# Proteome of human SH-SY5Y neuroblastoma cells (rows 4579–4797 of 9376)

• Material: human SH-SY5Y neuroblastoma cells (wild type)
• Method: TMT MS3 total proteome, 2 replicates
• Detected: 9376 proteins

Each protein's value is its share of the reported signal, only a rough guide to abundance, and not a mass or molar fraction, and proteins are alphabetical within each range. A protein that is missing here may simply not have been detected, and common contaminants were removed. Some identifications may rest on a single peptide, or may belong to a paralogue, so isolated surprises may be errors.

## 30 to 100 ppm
gene	protein
ABCA13	ATP-binding cassette sub-family A member 13
ABHD12	Lysophosphatidylserine lipase ABHD12
ABHD16A	Phosphatidylserine lipase ABHD16A
ABI1	Abl interactor 1
ABT1	Activator of basal transcription 1
ACTL6B	Actin-like protein 6B
ADISSP	Adipose-secreted signaling protein
AGO1	Protein argonaute-1
ALG9	Alpha-1,2-mannosyltransferase ALG9
ALKBH8	tRNA (carboxymethyluridine(34)-5-O)-methyltransferase ALKBH8
ANO8	Anoctamin-8
APIP	Methylthioribulose-1-phosphate dehydratase
ARHGAP5	Rho GTPase-activating protein 5
ARHGEF40	Rho guanine nucleotide exchange factor 40
ARHGEF6	Rho guanine nucleotide exchange factor 6
ARIH2	E3 ubiquitin-protein ligase ARIH2
ARL8A	ADP-ribosylation factor-like protein 8A
ARSA	Arylsulfatase A
ASPM	Abnormal spindle-like microcephaly-associated protein
ATG16L1	Autophagy-related protein 16-1
ATG4B	Cysteine protease ATG4B
ATN1	Atrophin-1
ATP1B3	Sodium/potassium-transporting ATPase subunit beta-3
B3GALT6	Beta-1,3-galactosyltransferase 6
BAX	Apoptosis regulator BAX
BLTP2	Bridge-like lipid transfer protein family member 2
BMI1	Polycomb complex protein BMI-1
BRMS1L	Breast cancer metastasis-suppressor 1-like protein
CAMK2D	Calcium/calmodulin-dependent protein kinase type II subunit delta
CARS2	Probable cysteine--tRNA ligase, mitochondrial
CASP7	Caspase-7
CBFB	Core-binding factor subunit beta
CCNY	Cyclin-Y
CDKAL1	Threonylcarbamoyladenosine tRNA methylthiotransferase
CDKN2AIPNL	CDKN2AIP N-terminal-like protein
CENPE	Centromere-associated protein E
CEP85	Centrosomal protein of 85 kDa
CHAC2	Glutathione-specific gamma-glutamylcyclotransferase 2
CHMP3	Charged multivesicular body protein 3
CPEB4	Cytoplasmic polyadenylation element-binding protein 4
CYC1	Cytochrome c1, heme protein, mitochondrial
CYTH3	Cytohesin-3
DAB2IP	Disabled homolog 2-interacting protein
DCP2	m7GpppN-mRNA hydrolase
DCTD	Deoxycytidylate deaminase
DDX55	ATP-dependent RNA helicase DDX55
DECR2	Peroxisomal 2,4-dienoyl-CoA reductase [(3E)-enoyl-CoA-producing]
DENND10	DENN domain-containing protein 10
DMXL1	DmX-like protein 1
DPH2	2-(3-amino-3-carboxypropyl)histidine synthase subunit 2
DTX3L	E3 ubiquitin-protein ligase DTX3L
DYM	Dymeclin
ELF2	ETS-related transcription factor Elf-2
EMC4	ER membrane protein complex subunit 4
EML3	Echinoderm microtubule-associated protein-like 3
ERGIC2	Endoplasmic reticulum-Golgi intermediate compartment protein 2
ETV6	Transcription factor ETV6
EXT2	Exostosin-2
EYA3	Protein phosphatase EYA3
FAM118B	Protein FAM118B
FAM120B	Constitutive coactivator of peroxisome proliferator-activated receptor gamma
FBLN1	Fibulin-1
FBXL20	F-box/LRR-repeat protein 20
FRMPD4	FERM and PDZ domain-containing protein 4
FYTTD1	UAP56-interacting factor
GALNT11	Polypeptide N-acetylgalactosaminyltransferase 11
GATB	Glutamyl-tRNA(Gln) amidotransferase subunit B, mitochondrial
GATM	Glycine amidinotransferase, mitochondrial
GID8	Glucose-induced degradation protein 8 homolog
GINS2	DNA replication complex GINS protein PSF2
GLCCI1	Glucocorticoid-induced transcript 1 protein
GMEB1	Glucocorticoid modulatory element-binding protein 1
GMFG	Glia maturation factor gamma
GMIP	GEM-interacting protein
GNG2	Guanine nucleotide-binding protein G(I)/G(S)/G(O) subunit gamma-2
GPN1	GPN-loop GTPase 1
GRAMD1C	Protein Aster-C
GRAMD4	GRAM domain-containing protein 4
GRPEL2	GrpE protein homolog 2, mitochondrial
GSTA4	Glutathione S-transferase A4
GYS1	Glycogen [starch] synthase, muscle
HABP4	Intracellular hyaluronan-binding protein 4
HACL1	2-hydroxyacyl-CoA lyase 1
HLCS	Biotin--protein ligase
IFT70A	Intraflagellar transport protein 70A
IFT88	Intraflagellar transport protein 88 homolog
IL16	Pro-interleukin-16
INPP1	Inositol polyphosphate 1-phosphatase
JAK1	Tyrosine-protein kinase JAK1
KCTD1	BTB/POZ domain-containing protein KCTD1
KIAA0319L	Dyslexia-associated protein KIAA0319-like protein
KIF22	Kinesin-like protein KIF22
KIF7	Kinesin-like protein KIF7
LAMTOR2	Ragulator complex protein LAMTOR2
LLPH	Protein LLP homolog
LMF2	Lipase maturation factor 2
LONP2	Lon protease homolog 2, peroxisomal
LRCH3	DISP complex protein LRCH3
MACO1	Macoilin
MAN2A2	Alpha-mannosidase 2x
MANBA	Beta-mannosidase
MAP1LC3A	Microtubule-associated protein 1 light chain 3 alpha
MAP3K4	Mitogen-activated protein kinase kinase kinase 4
MAP6	Microtubule-associated protein 6
MAZ	Myc-associated zinc finger protein
MBD2	Methyl-CpG-binding domain protein 2
MCF2L	Guanine nucleotide exchange factor DBS
MCUR1	Mitochondrial calcium uniporter regulator 1
MED10	Mediator of RNA polymerase II transcription subunit 10
METTL9	Protein-L-histidine N-pros-methyltransferase
MFSD10	Major facilitator superfamily domain-containing protein 10
MICOS13	MICOS complex subunit MIC13
MICU1	Calcium uptake protein 1, mitochondrial
MIEF1	Mitochondrial dynamics protein MIEF1
MLST8	Target of rapamycin complex subunit LST8
MMP2	72 kDa type IV collagenase
MORF4L1	Mortality factor 4-like protein 1
MRPL14	Large ribosomal subunit protein uL14m
MRPL18	Large ribosomal subunit protein uL18m
MRPL42	Large ribosomal subunit protein mL42
MRPS18C	Small ribosomal subunit protein bS18m
MSL1	Male-specific lethal 1 homolog
MYH14	Myosin-14
N4BP2	NEDD4-binding protein 2
NDRG1	Protein NDRG1
NDUFAF1	Complex I intermediate-associated protein 30, mitochondrial
NELFCD	Negative elongation factor C/D
NF2	Merlin
NKAP	NF-kappa-B-activating protein
NOPCHAP1	NOP protein chaperone 1
NQO1	NAD(P)H dehydrogenase [quinone] 1
NRBP2	Nuclear receptor-binding protein 2
NSMCE4A	Non-structural maintenance of chromosomes element 4 homolog A
NTMT1	N-terminal Xaa-Pro-Lys N-methyltransferase 1
OTUD4	OTU domain-containing protein 4
OTUD7A	OTU domain-containing protein 7A
PARL	Presenilin-associated rhomboid-like protein, mitochondrial
PGAM2	Phosphoglycerate mutase 2
PIGA	Phosphatidylinositol N-acetylglucosaminyltransferase subunit A
PIH1D1	PIH1 domain-containing protein 1
PIP5K1C	Phosphatidylinositol 4-phosphate 5-kinase type-1 gamma
PKP4	Plakophilin-4
PMM1	Phosphomannomutase 1
POLI	DNA polymerase iota
POLR2M	DNA-directed RNA polymerase II subunit GRINL1A
POMGNT1	Protein O-linked-mannose beta-1,2-N-acetylglucosaminyltransferase 1
PPM1L	Protein phosphatase 1L
PPP1R12C	Protein phosphatase 1 regulatory subunit 12C
PRKD2	Serine/threonine-protein kinase D2
PRMT9	Protein arginine N-methyltransferase 9
PTBP2	Polypyrimidine tract-binding protein 2
PTPN13	Tyrosine-protein phosphatase non-receptor type 13
QTRT2	Queuine tRNA-ribosyltransferase accessory subunit 2
RAB11FIP1	Rab11 family-interacting protein 1
RAMAC	RNA guanine-N7 methyltransferase activating subunit
RARS2	Probable arginine--tRNA ligase, mitochondrial
RETREG2	Reticulophagy regulator 2
RFT1	Man(5)GlcNAc(2)-PP-dolichol translocation protein RFT1
RIC8B	Chaperone Ric-8B
RICTOR	Rapamycin-insensitive companion of mTOR
RIPOR1	Rho family-interacting cell polarization regulator 1
RNF13	E3 ubiquitin-protein ligase RNF13
RNF167	E3 ubiquitin-protein ligase RNF167
RPAP1	RNA polymerase II-associated protein 1
RWDD1	RWD domain-containing protein 1
RYR3	Ryanodine receptor 3
SAP30L	Histone deacetylase complex subunit SAP30L
SCAPER	S phase cyclin A-associated protein in the endoplasmic reticulum
SELENOW	Selenoprotein W
SEPTIN10	Septin-10
SHMT1	Serine hydroxymethyltransferase, cytosolic
SIRT3	NAD-dependent protein deacetylase sirtuin-3, mitochondrial
SIRT5	NAD-dependent protein deacylase sirtuin-5, mitochondrial
SLC33A1	Acetyl-coenzyme A transporter 1
SLC35B2	Adenosine 3'-phospho 5'-phosphosulfate transporter 1
SMIM20	Small integral membrane protein 20
SOAT1	Sterol O-acyltransferase 1
SPG11	Spatacsin
SPINDOC	Spindlin interactor and repressor of chromatin-binding protein
SQLE	Squalene monooxygenase
SRA1	Steroid receptor RNA activator 1
SRC	Proto-oncogene tyrosine-protein kinase Src
SRSF12	Serine/arginine-rich splicing factor 12
STEAP3	Metalloreductase STEAP3
SURF4	Surfeit locus protein 4
SYVN1	E3 ubiquitin-protein ligase synoviolin
TADA2B	Transcriptional adapter 2-beta
TBC1D8B	TBC1 domain family member 8B
TDP2	Tyrosyl-DNA phosphodiesterase 2
TDRD7	Tudor domain-containing protein 7
TEX2	Testis-expressed protein 2
TGS1	Trimethylguanosine synthase
TIA1	Cytotoxic granule associated RNA binding protein TIA1
TIPIN	TIMELESS-interacting protein
TMED9	Transmembrane emp24 domain-containing protein 9
TMEM119	Transmembrane protein 119
TOMM6	Mitochondrial import receptor subunit TOM6 homolog
TRAPPC5	Trafficking protein particle complex subunit 5
TRAPPC9	Trafficking protein particle complex subunit 9
TRMT2A	tRNA (uracil-5-)-methyltransferase homolog A
TSR2	Pre-rRNA-processing protein TSR2 homolog
TUBGCP4	Gamma-tubulin complex component 4
UBE2R2	Ubiquitin-conjugating enzyme E2 R2
UBE3C	Ubiquitin-protein ligase E3C
UBN1	Ubinuclein-1
UCHL3	Ubiquitin carboxyl-terminal hydrolase isozyme L3
UNC5B	Netrin receptor UNC5B
UQCC1	Ubiquinol-cytochrome c reductase complex assembly factor 1
UQCRQ	Cytochrome b-c1 complex subunit 8
USP22	Ubiquitin carboxyl-terminal hydrolase 22
VARS2	Valine--tRNA ligase, mitochondrial
VPS13D	Intermembrane lipid transfer protein VPS13D
WDR55	WD repeat-containing protein 55
XPR1	Solute carrier family 53 member 1
YIF1A	Protein YIF1A
ZDHHC17	Palmitoyltransferase ZDHHC17
ZGPAT	Zinc finger CCCH-type with G patch domain-containing protein
ZNF608	Zinc finger protein 608
ZNF768	Zinc finger protein 768